== Sus scrofa FBL (Fibrillarin) ==

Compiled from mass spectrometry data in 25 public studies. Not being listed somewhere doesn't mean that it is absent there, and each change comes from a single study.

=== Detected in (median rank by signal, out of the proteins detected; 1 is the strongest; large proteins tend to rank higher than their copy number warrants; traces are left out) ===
  peripheral blood mononuclear cells [no. 160 of 2800 (1 study)]
  pancreas [no. 480 of 6500 (2 studies, 440 to 520)]
  pancreatic ductal organoids [no. 760 of 8300 (1 study)]
  bladder urothelium [no. 200 of 490 (1 study)]
  granulosa cells [no. 650 of 3700 (2 studies, 600 to 700)]
  longissimus dorsi muscle [no. 840 of 5100 (1 study)]
  IPEC-J2 cells (Sus scrofa with Salmonella enterica) [no. 580 of 2100 (1 study)]
  small intestine submucosa [no. 490 of 1300 (1 study)]
  endometrium [no. 1000 of 5100 (1 study)]
  liver [no. 940 of 3700 (2 studies, 580 to 1300)]
  IPEC-J2 cells [no. 700 of 2000 (1 study)]
  anterior pituitary cells [no. 1200 of 6400 (1 study)]
  airway leukocytes [no. 820 of 2400 (1 study)]
  heart left ventricle [no. 1000 of 3500 (1 study)]
  lung [no. 1300 of 4600 (1 study)]
  stomach pylorus [no. 1100 of 3000 (1 study)]
  cecum [no. 1200 of 3500 (1 study)]
  lung [no. 1400 of 4200 (2 studies)]
  breast [no. 1000 of 2200 (1 study)]
  kidney [no. 1400 of 3300 (1 study)]
  lung upper lobe [no. 1400 of 2900 (1 study)]
  vocal fold [no. 1000 of 1600 (1 study)]
  proximal colon [no. 1500 of 3500 (1 study)]
  right ventricle [no. 1900 of 5000 (1 study)]
  lung lower lobe [no. 1500 of 3200 (1 study)]
  duodenum [no. 1600 of 3500 (1 study)]
  left ventricle [no. 1900 of 5000 (1 study)]
  right atrium [no. 2000 of 5200 (1 study)]
  left atrium [no. 2000 of 5200 (1 study)]
  stomach fundus [no. 1400 of 2400 (1 study)]
  skeletal muscle [no. 1700 of 3000 (1 study)]
  ileum [no. 2100 of 3300 (1 study)]
  caudate nucleus [no. 2700 of 5100 (1 study)]

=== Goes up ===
  Duchenne muscular dystrophy model (DMD exon 52 deletion) vs wild type [skeletal muscle (tibialis cranialis) of 3.5-month-old pigs]: 1.7x (n=3)

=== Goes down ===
  6 months vs 0 months old, large-body Lijiang pigs [longissimus dorsi muscle of large-body Lijiang pigs]: 2.1x (n=3)
  6 months vs 0 months old, small-body Lijiang pigs [longissimus dorsi muscle of small-body Lijiang pigs]: 2x (n=3)